# CLEC11A (C-type lectin domain containing 11A), Equus caballus [A0A9L0S1R9]

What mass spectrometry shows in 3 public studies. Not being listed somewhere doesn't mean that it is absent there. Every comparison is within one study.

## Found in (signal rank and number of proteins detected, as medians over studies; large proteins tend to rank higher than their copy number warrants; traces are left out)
* articular cartilage; #190 of 3000 (1 study)
* synovial fluid; #180 of 670 (1 study)
* deep digital flexor tendon; #810 of 3900 (1 study)
* common digital extensor tendon; #960 of 3800 (1 study)
* superficial digital flexor tendon; #1200 of 4600 (1 study)